**Homo sapiens SOST – Sclerostin**

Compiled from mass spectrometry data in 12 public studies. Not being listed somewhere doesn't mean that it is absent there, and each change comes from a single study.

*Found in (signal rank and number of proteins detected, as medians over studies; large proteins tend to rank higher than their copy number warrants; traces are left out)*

* skull  #460 of 4200 (2 studies, 210 to 710)
* intervertebral disc  #280 of 1400 (1 study)
* nucleus pulposus  #290 of 830 (1 study)
* inner annulus fibrosus  #320 of 970 (1 study)
* outer annulus fibrosus  #420 of 1500 (1 study)
* NP/inner annulus fibrosus  #350 of 990 (1 study)
* intervertebral disc (Homo sapiens with Mycobacterium tuberculosis)  #420 of 1400 (1 study)
* skull bone marrow  #740 of 4300 (1 study)
* carotid atherosclerotic plaque  #950 of 4400 (1 study)
* meninges  #970 of 3100 (1 study)
* thoracic aorta  #1600 of 6800 (1 study)
* articular cartilage  #1300 of 3800 (2 studies, 280 to 2300)
* aortic valve  #1600 of 3800 (1 study)
* MO3.13 cells  #1100 of 1700 (1 study)
* articular chondrocytes  #4000 of 7200 (1 study)

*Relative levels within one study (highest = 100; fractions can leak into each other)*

* skull 100, vertebra 6

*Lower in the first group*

* MZ1-resistant vs parental — human SUM159 breast cancer cells — 3.3× (n=4)

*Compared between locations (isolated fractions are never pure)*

* skull vs pelvis — Homo sapiens — 5× higher (n=15)
* skull vs vertebra — Homo sapiens — 11× higher (n=15)